**Ttyh3 (Protein tweety homolog) in Rattus norvegicus**

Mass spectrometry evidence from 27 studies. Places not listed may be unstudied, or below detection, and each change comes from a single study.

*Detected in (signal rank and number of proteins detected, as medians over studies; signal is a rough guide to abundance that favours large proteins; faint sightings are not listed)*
- cortical neurons | rank 1400 of 3300 (2 studies, 1100 to 1800)
- blood | rank 920 of 1400 (1 study)
- urine | rank 1100 of 1900 (1 study)
- hippocampus | rank 1900 of 5200 (6 studies, 1500 to 2500)
- brain | rank 2300 of 5700 (2 studies, 2100 to 2500)
- INS-1 cells | rank 2200 of 5000 (1 study)
- cerebral cortex | rank 2400 of 3900 (1 study)
- R28 cells | rank 2500 of 4200 (1 study)
- frontal cortex | rank 3200 of 5800 (2 studies, 2100 to 4400)
- kidney tubules | rank 3500 of 5900 (1 study)
- medial prefrontal cortex | rank 3000 of 4500 (1 study)
- cerebellum molecular layer | rank 3400 of 5100 (1 study)
- spinal cord | rank 4000 of 7100 (1 study)
- glomerulus | rank 3900 of 6200 (1 study)
- heart | rank 4200 of 6700 (1 study)
- neurointermediate lobe of pituitary | rank 4900 of 7800 (1 study)
- INS-1E cells | rank 5700 of 10000 (1 study)

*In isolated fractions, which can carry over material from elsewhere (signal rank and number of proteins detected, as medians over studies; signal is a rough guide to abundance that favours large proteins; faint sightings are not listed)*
- cortical neurons, cell surface | rank 160 of 830 (1 study)
- L6 myoblasts, membranes | rank 1400 of 6200 (1 study)

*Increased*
- primary cells from DMBA-induced mammary tumours of female Wistar rats, expanded in culture; 3D spheroid culture vs 2D monolayer culture: 2.9x (n=5)

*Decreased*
- rat INS-1E insulinoma cells; thapsigargin 200 nM (24 h) vs untreated: 1.5x (n=2)
- membrane-enriched fraction of rat L6 myoblast cell line differentiated into myotubes; 1 day of differentiation vs undifferentiated myoblasts: 1.5x (n=3)
- membrane-enriched fraction of rat L6 myoblast cell line differentiated into myotubes; 3 days of differentiation vs undifferentiated myoblasts: 2x (n=3)
- membrane-enriched fraction of rat L6 myoblast cell line differentiated into myotubes; 7-day myotubes vs undifferentiated myoblasts: 2.7x (n=3)

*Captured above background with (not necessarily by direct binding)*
- streptavidin pull-downs of pacSph-labelled sphingolipid-protein complexes from Sgpl1-knockout rat Ins1E cells; UV crosslinking vs no UV, after pacSph labelling: 3.5x (n=4, technical repeats)